**Sus scrofa ILK (Integrin-linked protein kinase)**

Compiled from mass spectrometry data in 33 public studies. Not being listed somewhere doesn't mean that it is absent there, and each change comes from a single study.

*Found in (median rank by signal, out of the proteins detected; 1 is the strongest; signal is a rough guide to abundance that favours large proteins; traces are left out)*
• artery [rank 110 of 2100 (1 study)]
• lung upper lobe [rank 190 of 2900 (1 study)]
• lung lower lobe [rank 200 of 3200 (1 study)]
• lung [rank 310 of 4200 (2 studies, 270 to 360)]
• lung [rank 330 of 4600 (1 study)]
• left ventricle [rank 350 of 5000 (1 study)]
• right ventricle [rank 380 of 5000 (1 study)]
• left atrium [rank 430 of 5200 (1 study)]
• right atrium [rank 440 of 5200 (1 study)]
• glomerulus [rank 250 of 1400 (1 study)]
• longissimus dorsi muscle [rank 570 of 5100 (1 study)]
• blood plasma [rank 270 of 1000 (1 study)]
• breast [rank 440 of 2200 (1 study)]
• granulosa cells [rank 660 of 3700 (2 studies, 520 to 800)]
• airway leukocytes [rank 550 of 2400 (1 study)]
• heart left ventricle [rank 560 of 2400 (2 studies, 550 to 570)]
• jejunum (Sus scrofa domesticus with Porcine epidemic diarrhea virus) [rank 430 of 1300 (1 study)]
• jejunum [rank 500 of 1300 (1 study)]
• kidney [rank 810 of 3300 (1 study)]
• pancreatic ductal organoids [rank 1400 of 8300 (1 study)]
• heart [rank 760 of 2400 (1 study)]
• endometrium [rank 1200 of 5100 (1 study)]
• distal colon [rank 980 of 3200 (1 study)]
• pancreas [rank 1400 of 6500 (2 studies, 1200 to 1600)]
• anterior pituitary cells [rank 1400 of 6400 (1 study)]
• heart [rank 660 of 1400 (1 study)]
• proximal colon [rank 1100 of 3500 (1 study)]
• small intestine submucosa [rank 750 of 1300 (1 study)]
• liver [rank 1300 of 3700 (2 studies, 1100 to 1600)]
• skeletal muscle [rank 1300 of 3000 (1 study)]
• IPEC-J2 cells [rank 1100 of 2000 (1 study)]
• jejunum [rank 1400 of 3500 (1 study)]
• duodenum [rank 1500 of 3500 (1 study)]
• cecum [rank 1600 of 3500 (1 study)]
• stomach pylorus [rank 1500 of 3000 (1 study)]
• caudate nucleus [rank 2000 of 5100 (1 study)]
• stomach fundus [rank 1400 of 2400 (1 study)]
• ileum [rank 1800 of 3300 (1 study)]
• peripheral blood mononuclear cells [rank 1700 of 2800 (1 study)]
• cerebral cortex [rank 2300 of 4600 (1 study)]
• pituitary gland [rank 3400 of 6400 (1 study)]

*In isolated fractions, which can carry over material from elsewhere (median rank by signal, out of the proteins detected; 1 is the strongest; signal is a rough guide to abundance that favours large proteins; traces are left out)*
• stomach, extracellular matrix [rank 48 of 560 (1 study)]
• artery, decellularized extracellular matrix [rank 170 of 2400 (1 study)]
• stomach, decellularized extracellular matrix [rank 88 of 310 (1 study)]

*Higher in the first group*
• backfat of Ningxiang barrow pigs; 240 days vs 60 days of age: 1.4x (n=3)
• backfat of Ningxiang barrow pigs; 360 days vs 60 days of age: 1.4x (n=3)
• skeletal muscle (tibialis cranialis) of 3.5-month-old pigs; Duchenne muscular dystrophy model (DMD exon 52 deletion) vs wild type: 1.5x (n=3)

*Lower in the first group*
• longissimus dorsi muscle of large-body Lijiang pigs; 6 months vs 0 months old, large-body Lijiang pigs: 1.9x (n=3)